# Proteins captured by a biotinylated LncPTEN1 RNA probe from human A549 lung cancer cell lysates

LncPTEN1 is a long non-coding RNA spliced from exon 1 and intron 1 of the tumour suppressor gene PTEN, and is proposed to restrain lung cancer metastasis. To find proteins that bind it, a biotin-labelled LncPTEN1 transcript made in vitro was incubated with lysate of A549 lung adenocarcinoma cells and captured on streptavidin beads. The proteins it retained were compared with those from a control pull-down.

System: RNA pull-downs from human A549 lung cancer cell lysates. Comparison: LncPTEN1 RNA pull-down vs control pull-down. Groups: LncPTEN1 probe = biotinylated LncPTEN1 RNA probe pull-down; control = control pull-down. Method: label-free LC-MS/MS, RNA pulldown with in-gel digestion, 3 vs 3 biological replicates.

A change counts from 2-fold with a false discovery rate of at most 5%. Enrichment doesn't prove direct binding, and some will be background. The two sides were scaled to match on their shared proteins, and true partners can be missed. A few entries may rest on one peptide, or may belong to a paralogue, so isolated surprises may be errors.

Of 318 proteins compared, 64 were enriched.

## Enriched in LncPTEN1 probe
TRIM16/TRIM16L (Tripartite motif-containing protein 16)	450x, 3/3 agree
VIM (Vimentin)	80x, 3/3 agree
MYH9/MYH14 (Myosin-9)	33x, 3/3 agree
ACTC1/ACTA1/ACTA2/… (Actin, alpha cardiac muscle 1)	32x, 3/3 agree
CCT3 (T-complex protein 1 subunit gamma)	12x, 3/3 agree
TUBB (Tubulin beta chain)	12x, 3/3 agree
CCT7 (T-complex protein 1 subunit eta)	12x, 3/3 agree
CCT8 (T-complex protein 1 subunit theta)	11x, 3/3 agree
VCP (Transitional endoplasmic reticulum ATPase)	9.3x, 3/3 agree
DLAT (Dihydrolipoyllysine-residue acetyltransferase component of pyruvate dehydrogenase complex, mitochondrial)	9.2x, 3/3 agree
HSP90AA1 (Heat shock protein HSP 90-alpha)	9.1x, 3/3 agree
RBBP4/RBBP7 (Histone-binding protein RBBP4)	8.7x, 3/3 agree
ACTB (Actin, cytoplasmic 1)	8.6x, 3/3 agree
EIF4G1 (Eukaryotic translation initiation factor 4 gamma 1)	8.5x, 3/3 agree
CLTC (Clathrin heavy chain 1)	7.4x, 3/3 agree
TUBB4B/TUBB4A (Tubulin beta-4B chain)	7x, 3/3 agree
EIF3C/EIF3CL (Eukaryotic translation initiation factor 3 subunit C)	6.8x, 3/3 agree
AIFM1 (Apoptosis-inducing factor 1, mitochondrial)	6.6x, 3/3 agree
CCT4 (T-complex protein 1 subunit delta)	6.3x, 3/3 agree
TXLNA (Alpha-taxilin)	5.7x, 3/3 agree
CCAR2 (Cell cycle and apoptosis regulator protein 2)	5.4x, 3/3 agree
ATP5F1C (ATP synthase F(1) complex subunit gamma, mitochondrial)	5.3x, 3/3 agree
CCT2 (T-complex protein 1 subunit beta)	5.1x, 3/3 agree
HSPA8 (Heat shock cognate 71 kDa protein)	4.9x, 3/3 agree
EIF3B (Eukaryotic translation initiation factor 3 subunit B)	4.8x, 3/3 agree
PDIA4 (Protein disulfide-isomerase A4)	4.1x, 3/3 agree
PHB2 (Prohibitin-2)	4.1x, 3/3 agree
RALA (Ras-related protein Ral-A)	4.1x, 3/3 agree
TUBA1B/TUBA1A/TUBA1C/… (Tubulin alpha-1B chain)	4x, 3/3 agree
HSPA1A/HSPA1B (Heat shock 70 kDa protein 1A)	3.8x, 3/3 agree
NAA50 (N-alpha-acetyltransferase 50)	3.3x, 3/3 agree
RPN1 (Dolichyl-diphosphooligosaccharide--protein glycosyltransferase subunit 1)	3.3x, 3/3 agree
HSPA6/HSPA7 (Heat shock 70 kDa protein 6)	3.2x, 3/3 agree
HSPA5 (Endoplasmic reticulum chaperone BiP)	3.2x, 3/3 agree
PAICS (Bifunctional phosphoribosylaminoimidazole carboxylase/phosphoribosylaminoimidazole succinocarboxamide synthetase)	3.1x, 3/3 agree
EEF1G (Elongation factor 1-gamma)	3x, 3/3 agree
LARS1 (Leucine--tRNA ligase, cytoplasmic)	2.9x, 3/3 agree
CALR (Calreticulin)	2.9x, 3/3 agree
PKM (Pyruvate kinase PKM)	2.8x, 3/3 agree
SF3B3 (Splicing factor 3B subunit 3)	2.8x, 3/3 agree
TMPO (Lamina-associated polypeptide 2, isoforms beta/gamma)	2.8x, 3/3 agree
SF3B2 (Splicing factor 3B subunit 2)	2.7x, 3/3 agree
EIF3A (Eukaryotic translation initiation factor 3 subunit A)	2.7x, 3/3 agree
SMC4 (Structural maintenance of chromosomes protein 4)	2.7x, 3/3 agree
HNRNPH1 (Heterogeneous nuclear ribonucleoprotein H)	2.7x, 3/3 agree
EIF4A1/EIF4A2 (Eukaryotic initiation factor 4A-I)	2.6x, 3/3 agree
DDX39A/DDX39B (ATP-dependent RNA helicase DDX39A)	2.4x, 3/3 agree
ATP5F1A (ATP synthase F(1) complex subunit alpha, mitochondrial)	2.3x, 3/3 agree
MRPS7 (Small ribosomal subunit protein uS7m)	2.3x, 3/3 agree
RAN (GTP-binding nuclear protein Ran)	2.3x, 3/3 agree
PRKDC (DNA-dependent protein kinase catalytic subunit)	2.2x, 3/3 agree
HSPA9 (Stress-70 protein, mitochondrial)	2.2x, 3/3 agree
NONO (Non-POU domain-containing octamer-binding protein)	2.2x, 3/3 agree
IARS1 (Isoleucine--tRNA ligase, cytoplasmic)	2.2x, 3/3 agree
SFPQ (Splicing factor, proline- and glutamine-rich)	2.1x, 3/3 agree
EEF2 (Elongation factor 2)	2.1x, 3/3 agree

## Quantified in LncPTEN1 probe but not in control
MYH10 (Myosin-10)	3/3 replicates
PHB1 (Prohibitin 1)	3/3 replicates
CCT5 (T-complex protein 1 subunit epsilon)	3/3 replicates
DYNC1H1 (Cytoplasmic dynein 1 heavy chain 1)	3/3 replicates
SRSF3/SRSF7 (Serine/arginine-rich splicing factor 3)	3/3 replicates
CANX (Calnexin)	3/3 replicates
DBN1 (Drebrin)	3/3 replicates
PDHB (Pyruvate dehydrogenase E1 component subunit beta, mitochondrial)	3/3 replicates

The strongest enrichment is for the E3 ubiquitin ligase TRIM16 and the intermediate filament protein vimentin, a mesenchymal marker that TRIM16 can tag for degradation. Much of the rest is cytoskeletal (non-muscle myosins, actin, tubulins), chaperonin CCT subunits and translation initiation factors. These abundant proteins often bind RNA baits nonspecifically, so enrichment alone does not establish a direct interaction.